# At4g32605 AT4G32605 protein in Arabidopsis thaliana [AT4G32605]

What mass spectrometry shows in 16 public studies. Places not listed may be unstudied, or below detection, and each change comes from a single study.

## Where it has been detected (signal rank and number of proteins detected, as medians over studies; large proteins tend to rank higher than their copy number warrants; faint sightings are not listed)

cell suspension culture — #980 of 4800 (1 study)
cultured cells — #1400 of 3500 (3 studies, 1200 to 1700)
whole plant — #2600 of 7700 (2 studies, 1800 to 3300)
seed — #2700 of 7800 (1 study)
leaf — #2700 of 4300 (1 study)
seedling — #3400 of 6000 (2 studies, 3300 to 3500)
root — #4200 of 7800 (2 studies, 4200 to 4300)

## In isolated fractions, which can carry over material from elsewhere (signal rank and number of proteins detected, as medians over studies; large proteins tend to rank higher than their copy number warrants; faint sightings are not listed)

cell suspension culture, soluble fraction — #1000 of 6000 (1 study)

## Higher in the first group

roots of 14-day-old Arabidopsis thaliana seedlings grown on MS Gelzan plates | proUBQ10::sfGFP-MfnG (OMY-producing) vs wild type | 2.5x (n=3)

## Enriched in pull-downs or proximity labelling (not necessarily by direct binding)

mitochondria from flower buds of Arabidopsis thaliana expressing the IMTACT construct | IMTACT affinity-purified vs crude mitochondrial fraction, flower buds | 2.1x (n=4)
anti-GFP pull-downs from Arabidopsis thaliana seedlings | GFP-AGO1 pull-down vs Col-0 (no GFP) control pull-down, both after 1 h at 37°C | quantified only in GFP-AGO1 bait (n=4)